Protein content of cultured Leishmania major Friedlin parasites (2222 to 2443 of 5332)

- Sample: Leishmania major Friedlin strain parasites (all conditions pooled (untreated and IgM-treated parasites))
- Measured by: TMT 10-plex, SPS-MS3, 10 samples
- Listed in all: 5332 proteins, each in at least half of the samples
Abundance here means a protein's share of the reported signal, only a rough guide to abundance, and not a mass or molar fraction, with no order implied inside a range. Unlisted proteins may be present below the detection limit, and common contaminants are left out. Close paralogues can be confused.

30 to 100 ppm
symbol,protein_name
LmjF.01.0310,"acidocalcisomal exopolyphosphatase, putative"
LmjF.01.0390,"hypothetical protein, conserved"
LmjF.02.0210,"phosphoglycan beta 1,3 galactosyltransferase"
LmjF.02.0230,"phosphoglycan beta 1,3 galactosyltransferase"
LmjF.02.0290,"Serine/threonine-protein kinase NEK22, putative"
LmjF.02.0580,"hypothetical protein, conserved"
LmjF.03.0480,"Ankyrin repeats (3 copies)/DHHC palmitoyltransferase, putative"
LmjF.04.0610,"hypothetical protein, conserved"
LmjF.04.1080,"Transcriptional repressor TCF25, putative"
LmjF.05.0750,"Flavodoxin/Radical SAM superfamily/Wyosine base formation, putative"
LmjF.05.0800,MYND zinc finger (ZnF) domain-like protein
LmjF.05.1140,"V-type proton ATPase subunit D, putative"
LmjF.06.0830,"lipin, putative"
LmjF.06.0960,"cell cycle associated protein MOB1, putative"
LmjF.06.1120,"hypothetical protein, conserved"
LmjF.07.1090,delta-5 fatty acid desaturase
LmjF.07.1110,"MICOS complex subunit 40, putative"
LmjF.08.0060,"phosphoglycerate mutase protein, putative"
LmjF.08.0200,Inositol phosphosphingolipids phospholipase C
LmjF.09.0070,"RNA helicase, putative"
LmjF.09.0490,"hypothetical protein, conserved"
LmjF.09.0960,"hypothetical protein, conserved"
LmjF.09.1290,"hypothetical protein, conserved"
LmjF.09.1520,"hypothetical protein, conserved"
LmjF.10.0050,"Dos2-interacting transcription regulator of RNA-Pol-II, putative"
LmjF.10.0370,"folate/biopterin transporter, putative"
LmjF.10.1270,"Protein of unknown function (DUF1861), putative"
LmjF.11.0070,"GRIP domain containing protein, putative"
LmjF.11.0140,"cell cycle sequence binding phosphoprotein (RBP45), putative"
LmjF.11.0370,"hypothetical protein, conserved"
LmjF.11.0380,"Domain of unknown function(DUF2779), putative"
LmjF.11.0990,adaptin-related protein-like protein
LmjF.11.1310,"hypothetical protein, conserved"
LmjF.11.1360,"ribosomal protein L4/L1 family, putative"
LmjF.12.0020,PITH domain-containing protein
LmjF.12.0100,"Plus-3 domain/Zinc finger, C3HC4 type (RING finger), putative"
LmjF.12.0710,"Protein of unknown function (DUF962), putative"
LmjF.12.1220,"WD repeat and HMG-box DNA-binding protein, putative"
LmjF.13.0930,glycosyltransferase family-like protein
LmjF.14.0250,"hypothetical protein, conserved"
LmjF.15.0520,"ecotin, putative"
LmjF.15.0610,"CRAL/TRIO domain containing protein, putative"
LmjF.15.0660,"hypothetical protein, conserved"
LmjF.15.1207,60S acidic ribosomal protein P2
LmjF.16.0050,"DEAD/DEAH box helicase/Helicase conserved C-terminal domain containing protein, putative"
LmjF.16.0220,"hypothetical protein, unknown function"
LmjF.16.1100,"hypothetical protein, conserved"
LmjF.16.1530,"endoplasmic reticulum oxidoreductin, putative"
LmjF.16.1540,"DNA polymerase I alpha catalytic subunit, putative"
LmjF.17.0350,"dihydrouridine synthase (Dus), putative"
LmjF.17.0360,cytidine deaminase-like protein
LmjF.17.0440,"hypothetical protein, conserved"
LmjF.17.0780,"Acyl CoA binding protein, putative"
LmjF.17.1320,"hypothetical protein, conserved"
LmjF.17.1370,"NUC130/3NT domain/SDA1, putative"
LmjF.17.1390,"myo-inositol-1(or 4)-monophosphatase 1, putative"
LmjF.18.0790,"DNA-directed RNA polymerase I subunit RPB5z, putative"
LmjF.18.1110,"Multisite-specific tRNA:(cytosine-C(5))-methyltransferase, putative"
LmjF.18.1240,"pre-RNA processing PIH1/Nop17, putative"
LmjF.18.1360,"hypothetical protein, conserved"
LmjF.19.0770,"SNARE protein, putative"
LmjF.19.1100,"hypothetical protein, conserved"
LmjF.19.1150,"hypothetical protein, conserved"
LmjF.20.0010,"DNA-directed RNA polymerase III, putative"
LmjF.20.0530,"conserved protein, unknown function"
LmjF.20.0930,"transmembrane protein, conserved"
LmjF.20.1470,"hypothetical protein, unknown function"
LmjF.20.1580,"hypothetical protein, conserved"
LmjF.20.1700,"hypothetical protein, conserved"
LmjF.21.0520,Nucleoporin NUP41
LmjF.21.0600,"hypothetical protein, conserved"
LmjF.21.0823,"protein kinase, putative"
LmjF.21.1240,Flagellum attachment zone protein 6
LmjF.21.1500,"hypothetical protein, conserved"
LmjF.22.0140,"hypothetical protein, conserved"
LmjF.22.0800,"hypothetical protein, conserved"
LmjF.22.0940,"mitochondrial chaperone, putative"
LmjF.22.1010,"UDP-galactose transporter, putative"
LmjF.22.1060,"small nuclear ribonucleoprotein, putative"
LmjF.22.1240,"translation initiation factor IF-2, putative"
LmjF.22.1280,"hypothetical protein, unknown function"
LmjF.22.1320,"hypothetical protein, unknown function"
LmjF.22.1510,"hypothetical protein, unknown function"
LmjF.22.1630,ccr4-not transcription complex subunit
LmjF.23.1580,"Nucleoside 2-deoxyribosyltransferase, putative"
LmjF.24.0250,"ATP-dependent DEAD/H RNA helicase, putative"
LmjF.24.0330,"Mitochondrial small ribosomal subunit Rsm22, putative"
LmjF.24.0530,"hypothetical protein, conserved"
LmjF.24.0600,"Ribosome 60S biogenesis N-terminal, putative"
LmjF.24.1740,"folate-binding protein YgfZ, putative"
LmjF.25.1570,"ER-golgi trafficking TRAPP I complex 85 kDa subunit, putative"
LmjF.25.1650,"hypothetical protein, conserved"
LmjF.26.1030,"hypothetical protein, conserved"
LmjF.26.1200,"DnaJ domain containing protein, putative"
LmjF.26.1530,"RNA recognition motif. (a.k.a. RRM, RBD, or RNP domain), putative"
LmjF.26.1540,"glutaredoxin, putative"
LmjF.26.1920,"TLC domain containing protein, putative"
LmjF.26.2650,"hypothetical protein, conserved"
LmjF.27.0580,"hypothetical protein, conserved"
LmjF.27.0970,"ATP-binding cassette protein subfamily A, member 8, putative"
LmjF.27.1270,"ubiquitin carboxyl-terminal hydrolase, putative"
LmjF.27.1760,"Tubulin cofactor C domain-containing protein 1, putative"
LmjF.27.1800,"CMGC/CLK family protein kinase, putative"
LmjF.27.2220,"ribosomal protein L11, putative"
LmjF.27.2460,"calcium/calmodulin-dependent protein kinase, putative"
LmjF.28.0510,"hypothetical protein, conserved"
LmjF.28.0710,"SNARE associated Golgi protein, putative"
LmjF.28.1150,"long-chain-fatty-acid-CoA ligase, putative"
LmjF.28.1180,"hypothetical protein, conserved"
LmjF.28.1630,"Domain of unknown function (DUF3342), putative"
LmjF.28.1920,"Double-stranded DNA-binding domain containing protein, putative"
LmjF.28.2290,"Translation initiation factor eIF-2B subunit epsilon, putative"
LmjF.28.2385,"DNA replication licensing factor MCM6, putative"
LmjF.28.2700,"hypothetical protein, unknown function"
LmjF.28.2730,"hypothetical protein, conserved"
LmjF.28.2760,gamma-tubulin complex component 3
LmjF.28.2980,"hypothetical protein, conserved"
LmjF.29.0720,"Elongation factor Ts, mitochondrial"
LmjF.29.0867,"guanine deaminase, putative"
LmjF.29.1300,"hypothetical protein, conserved"
LmjF.29.1580,"XPC-binding domain containing protein, putative"
LmjF.30.0280,"hypothetical protein, conserved"
LmjF.30.0540,"nuclear cap binding protein, putative"
LmjF.30.0610,"nitrate reductase, putative"
LmjF.30.0805,"hypothetical protein, conserved"
LmjF.30.1100,"DREV methyltransferase, putative"
LmjF.30.1290,"U3 small nuclear ribonucleoprotein (snRNP), putative"
LmjF.30.1900,"hypothetical protein, conserved"
LmjF.30.2040,"calpain-like cysteine peptidase, putative"
LmjF.30.2400,Present in the outer mitochondrial membrane proteome 31
LmjF.30.2910,"mitogen-activated protein kinase 5, putative"
LmjF.31.0240,"Cupin superfamily protein, putative"
LmjF.31.0590,"C-5 sterol desaturase, putative"
LmjF.31.0630,"mitochondrial RNA binding complex 1 subunit, putative"
LmjF.31.0640,"mitochondrial RNA binding protein, putative"
LmjF.31.0790,"c2 domain protein, putative"
LmjF.31.0800,"hypothetical protein, conserved"
LmjF.31.0890,"KIAA1430 homologue, putative"
LmjF.31.1230,"hypothetical protein, unknown function"
LmjF.31.2130,"hypothetical protein, conserved"
LmjF.31.2450,"hypothetical protein, unknown function"
LmjF.31.2760,kinetoplast-associated protein-like protein
LmjF.31.2840,"hypothetical protein, conserved"
LmjF.32.0190,"hypothetical protein, conserved"
LmjF.32.0477,"hypothetical protein, conserved"
LmjF.32.0830,"hypothetical protein, unknown function"
LmjF.32.0890,ethanolamine-phosphate cytidylyltransferase
LmjF.32.1430,"hypothetical protein, conserved"
LmjF.32.1690,"protein phosphatase 2C, putative"
LmjF.32.1975,"hypothetical protein, conserved"
LmjF.32.2060,ABC transporter-like protein
LmjF.32.2160,"R-SNARE protein, putative"
LmjF.32.2680,"hypothetical protein, conserved"
LmjF.32.3548,"hypothetical protein, conserved"
LmjF.33.0260,"RGG-containing protein 2, putative"
LmjF.33.0680,"sterol C-24 reductase, putative"
LmjF.33.0700,"hypothetical protein, conserved"
LmjF.33.1305,"hypothetical protein, conserved"
LmjF.33.1810,"hypothetical protein, conserved"
LmjF.33.2070,"mitogen-activated protein kinase, putative"
LmjF.33.2410,"diphthamide biosynthesis enzyme Dph1/Dph2 domain containing protein, putative"
LmjF.33.2640,"hypothetical protein, conserved"
LmjF.33.2860,"hypothetical protein, conserved"
LmjF.33.2910,"hypothetical protein, conserved"
LmjF.33.3220,"hypothetical protein, conserved"
LmjF.34.0250,"hypothetical protein, conserved"
LmjF.34.0380,"hypothetical protein, unknown function"
LmjF.34.0550,Cysteine leucine rich protein
LmjF.34.1020,"Carnosine N-methyltransferase, putative"
LmjF.34.1500,"Protein of unknown function (DUF3808), putative"
LmjF.34.2190,"kinatase, putative"
LmjF.34.2980,Nucleoside diphosphate kinase 3
LmjF.34.3780,phosphomannomutase-like protein
LmjF.34.3940,target of rapamycin kinase 3
LmjF.35.0250,"hypothetical protein, conserved"
LmjF.35.0360,"enoyl-CoA hydratase/isomerase family protein, conserved"
LmjF.35.0490,"CAMK/CAMKL family protein kinase, putative"
LmjF.35.1110,"Rdx family, putative"
LmjF.35.1160,"oligosaccharyl transferase subunit, putative"
LmjF.35.2440,"Fumarylacetoacetate (FAA) hydrolase family, putative"
LmjF.35.3070,"hypothetical protein, conserved"
LmjF.35.3160,riboflavin kinase/fmn adenylyltransferase-like protein
LmjF.35.3210,"EF-hand domain pair, putative"
LmjF.35.3850,30S Ribosomal protein S17-like protein
LmjF.35.4260,predicted zinc finger protein
LmjF.35.4300,"hypothetical protein, conserved"
LmjF.35.4400,"Snf7, putative"
LmjF.35.4460,"sm-f snRNP core complex protein, putative"
LmjF.35.4930,"tubulin tyrosine ligase, putative"
LmjF.35.5110,"RNA pseudouridylate synthase, putative"
LmjF.36.0340,"nuclear protein family a (nop10p), putative"
LmjF.36.0480,"hypothetical protein, conserved"
LmjF.36.0590,"Eukaryotic translation initiation factor 4E type 5, putative"
LmjF.36.0710,"Protein C21orf2 homolog, putative"
LmjF.36.0720,mitogen-activated protein kinase 2
LmjF.36.0810,"hypothetical protein, conserved"
LmjF.36.0820,ADP-ribosylation factor-like protein
LmjF.36.1180,"hypothetical protein, conserved"
LmjF.36.1350,"Poly(ADP-ribose) polymerase and DNA-Ligase Zn-finger region/Zinc-finger (CX5CX6HX5H) motif containing protein, putative"
LmjF.36.1590,"STAG domain containing protein, putative"
LmjF.36.1610,"universal minicircle sequence binding protein, putative"
LmjF.36.1635,"poly-zinc finger protein 2, putative"
LmjF.36.1730,"hypothetical protein, conserved"
LmjF.36.2140,"hypothetical protein, conserved"
LmjF.36.2170,"NOL1/NOP2/sun family, putative"
LmjF.36.2400,"hypothetical protein, conserved"
LmjF.36.2440,"hypothetical protein, conserved"
LmjF.36.2610,folylpolyglutamate synthetase
LmjF.36.3130,"cyclophilin 10, putative"
LmjF.36.3235,"hypothetical protein, conserved"
LmjF.36.3300,"hypothetical protein, conserved"
LmjF.36.3657,"Protein of unknown function (DUF1619), putative"
LmjF.36.4010,"hypothetical protein, conserved"
LmjF.36.4070,"phosphoglycerate mutase family member 5, putative"
LmjF.36.4500,"Protein of unknown function (DUF2870), putative"
LmjF.36.5060,"Nin one binding (NOB1) Zn-ribbon like, putative"
LmjF.36.5230,"hypothetical protein, conserved"
LmjF.36.5380,"NADH dehydrogenase, putative"
LmjF.36.5990,"hook complex protein, conserved"
LmjF.36.6020,"OTU-like cysteine protease, putative"
LmjF.36.6110,centrin-3
LmjF.36.6350,"poly(A)-specific ribonuclease PARN, putative"